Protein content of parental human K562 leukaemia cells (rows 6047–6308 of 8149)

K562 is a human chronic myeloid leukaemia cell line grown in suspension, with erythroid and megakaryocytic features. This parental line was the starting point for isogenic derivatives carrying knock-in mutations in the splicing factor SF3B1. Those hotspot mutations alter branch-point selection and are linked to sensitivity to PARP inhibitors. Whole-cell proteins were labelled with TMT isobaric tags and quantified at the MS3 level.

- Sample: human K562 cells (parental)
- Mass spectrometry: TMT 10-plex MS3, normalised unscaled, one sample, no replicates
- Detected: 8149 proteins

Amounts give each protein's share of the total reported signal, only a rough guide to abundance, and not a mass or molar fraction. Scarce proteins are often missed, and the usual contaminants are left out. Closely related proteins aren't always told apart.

- ZDHHC20, Palmitoyltransferase ZDHHC20 [Q5W0Z9]  17 ppm
- GGNBP2, Gametogenetin-binding protein 2 [Q9H3C7]  17 ppm
- ACP2, Lysosomal acid phosphatase [P11117]  17 ppm
- METTL8, tRNA N(3)-cytidine methyltransferase METTL8, mitochondrial [Q9H825]  17 ppm
- PKP2, Plakophilin-2 [Q99959]  17 ppm
- GSDMD, Gasdermin-D [P57764]  17 ppm
- N4BP3, NEDD4-binding protein 3 [O15049]  17 ppm
- SLC6A9, Sodium- and chloride-dependent glycine transporter 1 [P48067]  17 ppm
- GORAB, RAB6-interacting golgin [Q5T7V8]  17 ppm
- METTL15, 12S rRNA N(4)-cytidine methyltransferase METTL15 [A6NJ78]  17 ppm
- PKP4, Plakophilin-4 [Q99569]  17 ppm
- FOXO1, Forkhead box protein O1 [Q12778]  17 ppm
- FBXL3, F-box/LRR-repeat protein 3 [Q9UKT7]  17 ppm
- TRIM38, E3 ubiquitin-protein ligase TRIM38 [O00635]  17 ppm
- ALKBH3, Alpha-ketoglutarate-dependent dioxygenase alkB homolog 3 [Q96Q83]  17 ppm
- MYO9A, Unconventional myosin-IXa [B2RTY4]  17 ppm
- AP4M1, AP-4 complex subunit mu-1 [O00189]  17 ppm
- WRAP73, WD repeat-containing protein WRAP73 [Q9P2S5]  17 ppm
- UBXN8, UBX domain-containing protein 8 [O00124]  17 ppm
- MED26, Mediator of RNA polymerase II transcription subunit 26 [O95402]  17 ppm
- CSRP2, Cysteine and glycine-rich protein 2 [Q16527]  17 ppm
- ARL5A, ADP-ribosylation factor-like protein 5A [Q9Y689]  17 ppm
- KANSL2, KAT8 regulatory NSL complex subunit 2 [Q9H9L4]  17 ppm
- RPP25, Ribonuclease P protein subunit p25 [Q9BUL9]  17 ppm
- TAF11, Transcription initiation factor TFIID subunit 11 [Q15544]  17 ppm
- KCNH2, Voltage-gated inwardly rectifying potassium channel KCNH2 [Q12809]  17 ppm
- SSBP2, Single-stranded DNA-binding protein 2 [P81877]  17 ppm
- TAPBP, Tapasin [O15533]  17 ppm
- PPT2, Lysosomal thioesterase PPT2 [Q9UMR5]  17 ppm
- CTNNAL1, Alpha-catulin [Q9UBT7]  17 ppm
- SFXN2, Sideroflexin-2 [Q96NB2]  17 ppm
- LMBRD1, Lysosomal cobalamin transport escort protein LMBD1 [Q9NUN5]  17 ppm
- GABPB1, GA-binding protein subunit beta-1 [Q06547]  17 ppm
- CSNK1D, Casein kinase I isoform delta [P48730]  17 ppm
- PALMD, Palmdelphin [Q9NP74]  17 ppm
- SH3PXD2B, SH3 and PX domain-containing protein 2B [A1X283]  17 ppm
- TEDC1, Tubulin epsilon and delta complex protein 1 [Q86SX3]  17 ppm
- SNX13, Sorting nexin-13 [Q9Y5W8]  17 ppm
- ZNF407, Zinc finger protein 407 [Q9C0G0]  17 ppm
- MTSS1L, MTSS1L, I-BAR domain containing [GENCDS_ENST00000338779.10]  17 ppm
- VPS37C, Vacuolar protein sorting-associated protein 37C [A5D8V6]  17 ppm
- CASP4, Caspase-4 [P49662]  17 ppm
- IFRD2, Interferon-related developmental regulator 2 [Q12894]  17 ppm
- SVIP, Small VCP/p97-interacting protein [Q8NHG7]  16 ppm
- PRR11, Proline-rich protein 11 [Q96HE9]  16 ppm
- TRIB3, Tribbles homolog 3 [Q96RU7]  16 ppm
- G6PC3, Glucose-6-phosphatase 3 [Q9BUM1]  16 ppm
- UEVLD, Ubiquitin-conjugating enzyme E2 variant 3 [Q8IX04]  16 ppm
- CERS6, Ceramide synthase 6 [Q6ZMG9]  16 ppm
- RCN3, Reticulocalbin-3 [Q96D15]  16 ppm
- ALG11, GDP-Man:Man(3)GlcNAc(2)-PP-Dol alpha-1,2-mannosyltransferase [Q2TAA5]  16 ppm
- KCMF1, E3 ubiquitin-protein ligase KCMF1 [Q9P0J7]  16 ppm
- SLC7A6, Y+L amino acid transporter 2 [Q92536]  16 ppm
- B3GLCT, Beta-1,3-glucosyltransferase [Q6Y288]  16 ppm
- ZNF888, Zinc finger protein 888 [P0CJ79]  16 ppm
- CTTNBP2NL, CTTNBP2 N-terminal-like protein [Q9P2B4]  16 ppm
- OSTC, Oligosaccharyltransferase complex subunit OSTC [Q9NRP0]  16 ppm
- C14orf119, Uncharacterized protein C14orf119 [Q9NWQ9]  16 ppm
- IRS2, Insulin receptor substrate 2 [Q9Y4H2]  16 ppm
- ADSSL1, adenylosuccinate synthase like 1 [GENCDS_ENST00000330877.6]  16 ppm
- FAM234A, Protein FAM234A [Q9H0X4]  16 ppm
- TADA2B, Transcriptional adapter 2-beta [Q86TJ2]  16 ppm
- CD19, B-lymphocyte antigen CD19 [P15391]  16 ppm
- DGAT1, Diacylglycerol O-acyltransferase 1 [O75907]  16 ppm
- LMBR1, Limb region 1 protein homolog [Q8WVP7]  16 ppm
- ZNF593, Zinc finger protein 593 [O00488]  16 ppm
- FBXL19, F-box/LRR-repeat protein 19 [Q6PCT2]  16 ppm
- TBC1D20, TBC1 domain family member 20 [Q96BZ9]  16 ppm
- CLK1, Dual specificity protein kinase CLK1 [P49759]  16 ppm
- HSBP1, Heat shock factor-binding protein 1 [O75506]  16 ppm
- UBE2E2, Ubiquitin-conjugating enzyme E2 E2 [Q96LR5]  16 ppm
- MVP, Major vault protein [Q14764]  16 ppm
- SFT2D2, Vesicle transport protein SFT2B [O95562]  16 ppm
- ELMOD2, ELMO domain-containing protein 2 [Q8IZ81]  16 ppm
- BRF2, Transcription factor IIIB 50 kDa subunit [Q9HAW0]  16 ppm
- SGF29, SAGA-associated factor 29 [Q96ES7]  16 ppm
- ZNF507, Zinc finger protein 507 [Q8TCN5]  16 ppm
- C2orf88, Small membrane A-kinase anchor protein [Q9BSF0]  16 ppm
- SDHAF2, Succinate dehydrogenase assembly factor 2, mitochondrial [Q9NX18]  16 ppm
- SLC5A3, Sodium/myo-inositol cotransporter [P53794]  16 ppm
- TRMT13, tRNA:m(4)X modification enzyme TRM13 homolog [Q9NUP7]  16 ppm
- CRYM, Ketimine reductase mu-crystallin [Q14894]  16 ppm
- PPIP5K1, Inositol hexakisphosphate and diphosphoinositol-pentakisphosphate kinase 1 [Q6PFW1]  16 ppm
- STARD4, StAR-related lipid transfer protein 4 [Q96DR4]  16 ppm
- RBP1, Retinol-binding protein 1 [P09455]  16 ppm
- CGAS, Cyclic GMP-AMP synthase [Q8N884]  16 ppm
- PCGF6, Polycomb group RING finger protein 6 [Q9BYE7]  16 ppm
- CLGN, Calmegin [O14967]  16 ppm
- SLC7A6OS, Probable RNA polymerase II nuclear localization protein SLC7A6OS [Q96CW6]  16 ppm
- BRI3BP, BRI3-binding protein [Q8WY22]  16 ppm
- SYNGR1, Synaptogyrin-1 [O43759]  16 ppm
- GZF1, GDNF-inducible zinc finger protein 1 [Q9H116]  16 ppm
- CEP120, Centrosomal protein of 120 kDa [Q8N960]  16 ppm
- CCDC61, Centrosomal protein CCDC61 [Q9Y6R9]  16 ppm
- BAK1, Bcl-2 homologous antagonist/killer [Q16611]  16 ppm
- CRTC2, CREB-regulated transcription coactivator 2 [Q53ET0]  16 ppm
- MED11, Mediator of RNA polymerase II transcription subunit 11 [Q9P086]  16 ppm
- GALT, Galactose-1-phosphate uridylyltransferase [P07902]  16 ppm
- ATXN7, Ataxin-7 [O15265]  16 ppm
- IFNGR1, Interferon gamma receptor 1 [P15260]  16 ppm
- REST, RE1-silencing transcription factor [Q13127]  16 ppm
- MTRF1, Peptide chain release factor 1, mitochondrial [O75570]  16 ppm
- UMAD1, UBAP1-MVB12-associated (UMA)-domain containing protein 1 [C9J7I0]  16 ppm
- TRIM3, Tripartite motif-containing protein 3 [O75382]  16 ppm
- MOB3A, MOB kinase activator 3A [Q96BX8]  16 ppm
- GNPTAB, N-acetylglucosamine-1-phosphotransferase subunits alpha/beta [Q3T906]  16 ppm
- PLCB2, 1-phosphatidylinositol 4,5-bisphosphate phosphodiesterase beta-2 [Q00722]  16 ppm
- MTG2, Mitochondrial ribosome-associated GTPase 2 [Q9H4K7]  16 ppm
- ACVR1, Activin receptor type-1 [Q04771]  16 ppm
- UNC119B, Protein unc-119 homolog B [A6NIH7]  16 ppm
- MAML3, Mastermind-like protein 3 [Q96JK9]  16 ppm
- DHRS13, Dehydrogenase/reductase SDR family member 13 [Q6UX07]  16 ppm
- ACAP1, Arf-GAP with coiled-coil, ANK repeat and PH domain-containing protein 1 [Q15027]  16 ppm
- DPH3, Diphthamide biosynthesis protein 3 [Q96FX2]  16 ppm
- PPP3CB, Serine/threonine-protein phosphatase 2B catalytic subunit beta isoform [P16298]  16 ppm
- GID4, Glucose-induced degradation protein 4 homolog [Q8IVV7]  16 ppm
- ST6GAL1, Beta-galactoside alpha-2,6-sialyltransferase 1 [P15907]  16 ppm
- SFXN5, Sideroflexin-5 [Q8TD22]  16 ppm
- LDLR, Low-density lipoprotein receptor [P01130]  16 ppm
- ANKRD49, Ankyrin repeat domain-containing protein 49 [Q8WVL7]  16 ppm
- SUCO, SUN domain-containing ossification factor [Q9UBS9]  16 ppm
- MYC, Myc proto-oncogene protein [P01106]  16 ppm
- DGKQ, Diacylglycerol kinase theta [P52824]  16 ppm
- SMIM20, Small integral membrane protein 20 [Q8N5G0]  16 ppm
- SLC44A1, Choline transporter-like protein 1 [Q8WWI5]  16 ppm
- RFXAP, Regulatory factor X-associated protein [O00287]  16 ppm
- TTC3, E3 ubiquitin-protein ligase TTC3 [P53804]  16 ppm
- COA5, Cytochrome c oxidase assembly factor 5 [Q86WW8]  16 ppm
- MILR1, Allergin-1 [Q7Z6M3]  16 ppm
- PARP16, Protein mono-ADP-ribosyltransferase PARP16 [Q8N5Y8]  16 ppm
- WDR13, WD repeat-containing protein 13 [Q9H1Z4]  16 ppm
- KLHL22, Kelch-like protein 22 [Q53GT1]  16 ppm
- ZBTB24, Zinc finger and BTB domain-containing protein 24 [O43167]  16 ppm
- BRMS1L, Breast cancer metastasis-suppressor 1-like protein [Q5PSV4]  16 ppm
- ZBTB7B, Zinc finger and BTB domain-containing protein 7B [O15156]  16 ppm
- CCDC138, Coiled-coil domain-containing protein 138 [Q96M89]  15 ppm
- PRKX, cAMP-dependent protein kinase catalytic subunit PRKX [P51817]  15 ppm
- SCYL3, Protein-associating with the carboxyl-terminal domain of ezrin [Q8IZE3]  15 ppm
- AGAP2, Arf-GAP with GTPase, ANK repeat and PH domain-containing protein 2 [Q99490]  15 ppm
- OPA3, Optic atrophy 3 protein [Q9H6K4]  15 ppm
- PPP1R16B, Protein phosphatase 1 regulatory inhibitor subunit 16B [Q96T49]  15 ppm
- DTX2, Probable E3 ubiquitin-protein ligase DTX2 [Q86UW9]  15 ppm
- TMEM115, Transmembrane protein 115 [Q12893]  15 ppm
- RNF126, E3 ubiquitin-protein ligase RNF126 [Q9BV68]  15 ppm
- CYLD, Ubiquitin carboxyl-terminal hydrolase CYLD [Q9NQC7]  15 ppm
- METTL21A, Protein N-lysine methyltransferase METTL21A [Q8WXB1]  15 ppm
- CARD8, Caspase recruitment domain-containing protein 8 [Q9Y2G2]  15 ppm
- AC118553.2 [GENCDS_ENST00000639037.1]  15 ppm
- FAAP100, Fanconi anemia core complex-associated protein 100 [Q0VG06]  15 ppm
- LYRM2, LYR motif-containing protein 2 [Q9NU23]  15 ppm
- ZNF184, Zinc finger protein 184 [Q99676]  15 ppm
- MAPK6, Mitogen-activated protein kinase 6 [Q16659]  15 ppm
- ZDHHC13, Palmitoyltransferase ZDHHC13 [Q8IUH4]  15 ppm
- CHM, Rab proteins geranylgeranyltransferase component A 1 [P24386]  15 ppm
- MCRIP2, MAPK regulated corepressor interacting protein 2 [Q9BUT9]  15 ppm
- ZNF691, Zinc finger protein 691 [Q5VV52]  15 ppm
- FNIP1, Folliculin-interacting protein 1 [Q8TF40]  15 ppm
- GDE1, Glycerophosphodiester phosphodiesterase 1 [Q9NZC3]  15 ppm
- NUS1, Dehydrodolichyl diphosphate synthase complex subunit NUS1 [Q96E22]  15 ppm
- SQOR, Sulfide:quinone oxidoreductase, mitochondrial [Q9Y6N5]  15 ppm
- NTAN1, Protein N-terminal asparagine amidohydrolase [Q96AB6]  15 ppm
- TP53I3, Quinone oxidoreductase PIG3 [Q53FA7]  15 ppm
- PLEKHO2, Pleckstrin homology domain-containing family O member 2 [Q8TD55]  15 ppm
- ATG12, Ubiquitin-like protein ATG12 [O94817]  15 ppm
- AES, amino-terminal enhancer of split [GENCDS_ENST00000221561.12]  15 ppm
- GTF3A, Transcription factor IIIA [Q92664]  15 ppm
- ALAS1, 5-aminolevulinate synthase, non-specific, mitochondrial [P13196]  15 ppm
- TTPAL, Alpha-tocopherol transfer protein-like [Q9BTX7]  15 ppm
- MIER3, Mesoderm induction early response protein 3 [Q7Z3K6]  15 ppm
- C5orf15, chromosome 5 open reading frame 15 [GENCDS_ENST00000231512.4]  15 ppm
- ACD, Adrenocortical dysplasia protein homolog [Q96AP0]  15 ppm
- USP40, Ubiquitin carboxyl-terminal hydrolase 40 [Q9NVE5]  15 ppm
- GENCDS_ENST00000635172.1, septin 7  15 ppm
- NAT14, Probable N-acetyltransferase 14 [Q8WUY8]  15 ppm
- GLT8D1, Glycosyltransferase 8 domain-containing protein 1 [Q68CQ7]  15 ppm
- SLC35F2, Solute carrier family 35 member F2 [Q8IXU6]  15 ppm
- C3orf38, Uncharacterized protein C3orf38 [Q5JPI3]  15 ppm
- POLR2L, DNA-directed RNA polymerases I, II, and III subunit RPABC5 [P62875]  15 ppm
- EDEM1, ER degradation-enhancing alpha-mannosidase-like protein 1 [Q92611]  15 ppm
- KDM4B, Lysine-specific demethylase 4B [O94953]  15 ppm
- FAM160B2, family with sequence similarity 160 member B2 [GENCDS_ENST00000450006.7]  15 ppm
- N6AMT1, N-6 adenine-specific DNA methyltransferase 1 [GENCDS_ENST00000460212.1]  15 ppm
- MRM2, rRNA methyltransferase 2, mitochondrial [Q9UI43]  15 ppm
- EMC6, ER membrane protein complex subunit 6 [Q9BV81]  15 ppm
- PLEKHF1, Pleckstrin homology domain-containing family F member 1 [Q96S99]  15 ppm
- GPR89B, Golgi pH regulator B [P0CG08]  15 ppm
- SNX18, Sorting nexin-18 [Q96RF0]  15 ppm
- PTDSS2, Phosphatidylserine synthase 2 [Q9BVG9]  15 ppm
- ZNF460, Zinc finger protein 460 [Q14592]  15 ppm
- CASP7, Caspase-7 [P55210]  15 ppm
- TAF12, Transcription initiation factor TFIID subunit 12 [Q16514]  15 ppm
- ITFG2, KICSTOR complex protein ITFG2 [Q969R8]  15 ppm
- BICD1, Protein bicaudal D homolog 1 [Q96G01]  15 ppm
- MAN2C1, Alpha-mannosidase 2C1 [Q9NTJ4]  15 ppm
- PPP2R3C, Serine/threonine-protein phosphatase 2A regulatory subunit B'' subunit gamma [Q969Q6]  15 ppm
- TDG, G/T mismatch-specific thymine DNA glycosylase [Q13569]  15 ppm
- TRMT61A, tRNA (adenine(58)-N(1))-methyltransferase catalytic subunit TRMT61A [Q96FX7]  15 ppm
- MEX3A, RNA-binding protein MEX3A [A1L020]  15 ppm
- HOMEZ, Homeobox and leucine zipper protein Homez [Q8IX15]  15 ppm
- LIPE, Hormone-sensitive lipase [Q05469]  15 ppm
- FAM53C, Protein FAM53C [Q9NYF3]  15 ppm
- MAP3K11, Mitogen-activated protein kinase kinase kinase 11 [Q16584]  15 ppm
- PANK1, Pantothenate kinase 1 [Q8TE04]  15 ppm
- ZFAND2B, AN1-type zinc finger protein 2B [Q8WV99]  15 ppm
- C5orf30, chromosome 5 open reading frame 30 [GENCDS_ENST00000515669.5]  15 ppm
- AL360181.3 [GENCDS_ENST00000468317.2]  15 ppm
- STEAP3, Metalloreductase STEAP3 [Q658P3]  15 ppm
- ADAL, adenosine deaminase like [GENCDS_ENST00000562188.6]  15 ppm
- CIC, Protein capicua homolog [Q96RK0]  15 ppm
- EXOC6B, Exocyst complex component 6B [Q9Y2D4]  15 ppm
- RNF146, E3 ubiquitin-protein ligase RNF146 [Q9NTX7]  15 ppm
- TMEM159, transmembrane protein 159 [GENCDS_ENST00000451578.6]  15 ppm
- ZC3H12D, Probable ribonuclease ZC3H12D [A2A288]  15 ppm
- C1orf43, Protein C1orf43 [Q9BWL3]  15 ppm
- PMM1, Phosphomannomutase 1 [Q92871]  15 ppm
- PTPRJ, Receptor-type tyrosine-protein phosphatase eta [Q12913]  15 ppm
- HIVEP2, Transcription factor HIVEP2 [P31629]  15 ppm
- FAM8A1, Protein FAM8A1 [Q9UBU6]  15 ppm
- TTC38, Tetratricopeptide repeat protein 38 [Q5R3I4]  15 ppm
- MEF2C, Myocyte-specific enhancer factor 2C [Q06413]  15 ppm
- ZBTB2, Zinc finger and BTB domain-containing protein 2 [Q8N680]  15 ppm
- MIGA2, Mitoguardin 2 [Q7L4E1]  15 ppm
- MTFMT, Methionyl-tRNA formyltransferase, mitochondrial [Q96DP5]  15 ppm
- CCHCR1, Coiled-coil alpha-helical rod protein 1 [Q8TD31]  15 ppm
- BCL2L12, Bcl-2-like protein 12 [Q9HB09]  15 ppm
- TXNDC11, Thioredoxin domain-containing protein 11 [Q6PKC3]  15 ppm
- LPCAT4, Lysophospholipid acyltransferase LPCAT4 [Q643R3]  15 ppm
- ZBTB1, Zinc finger and BTB domain-containing protein 1 [Q9Y2K1]  14 ppm
- PRR14, Proline-rich protein 14 [Q9BWN1]  14 ppm
- SELENOW, Selenoprotein W [P63302]  14 ppm
- PNKD, Probable thioesterase PNKD [Q8N490]  14 ppm
- SLC31A1, High affinity copper uptake protein 1 [O15431]  14 ppm
- MRPL51, Large ribosomal subunit protein mL51 [Q4U2R6]  14 ppm
- EIF5A2, Eukaryotic translation initiation factor 5A-2 [Q9GZV4]  14 ppm
- NUDT8, Mitochondrial coenzyme A diphosphatase NUDT8 [Q8WV74]  14 ppm
- CENPT, Centromere protein T [Q96BT3]  14 ppm
- RAP2A, Ras-related protein Rap-2a [P10114]  14 ppm
- LMF2, Lipase maturation factor 2 [Q9BU23]  14 ppm
- ZNF518B, Zinc finger protein 518B [Q9C0D4]  14 ppm
- NKIRAS2, NF-kappa-B inhibitor-interacting Ras-like protein 2 [Q9NYR9]  14 ppm
- TBC1D2, TBC1 domain family member 2A [Q9BYX2]  14 ppm
- NARFL, nuclear prelamin A recognition factor like [GENCDS_ENST00000251588.6]  14 ppm
- FLI1, Friend leukemia integration 1 transcription factor [Q01543]  14 ppm
- GSPT2, Eukaryotic peptide chain release factor GTP-binding subunit ERF3B [Q8IYD1]  14 ppm
- FAM193A, Protein FAM193A [P78312]  14 ppm
- TRMT44, Probable tRNA (uracil-O(2)-)-methyltransferase [Q8IYL2]  14 ppm
- RFFL, E3 ubiquitin-protein ligase rififylin [Q8WZ73]  14 ppm
- GPX1, Glutathione peroxidase 1 [P07203]  14 ppm
- TECPR1, Tectonin beta-propeller repeat-containing protein 1 [Q7Z6L1]  14 ppm
- STAMBPL1, AMSH-like protease [Q96FJ0]  14 ppm
- MRC2, C-type mannose receptor 2 [Q9UBG0]  14 ppm
- TBC1D17, TBC1 domain family member 17 [Q9HA65]  14 ppm
- ANGEL2, Protein angel homolog 2 [Q5VTE6]  14 ppm
- GDPGP1, GDP-D-glucose phosphorylase 1 [Q6ZNW5]  14 ppm
- AL049629.2, CD59 glycoprotein [GENCDS_ENST00000534312.5]  14 ppm
- CTBS, Di-N-acetylchitobiase [Q01459]  14 ppm
- GLIPR2, Golgi-associated plant pathogenesis-related protein 1 [Q9H4G4]  14 ppm
- SCNM1, Sodium channel modifier 1 [Q9BWG6]  14 ppm
- FUCA1, Tissue alpha-L-fucosidase [P04066]  14 ppm
- SLC25A42, Mitochondrial coenzyme A transporter SLC25A42 [Q86VD7]  14 ppm
- AC021097.2 [GENCDS_ENST00000644661.1]  14 ppm
- KBTBD11, Kelch repeat and BTB domain-containing protein 11 [O94819]  14 ppm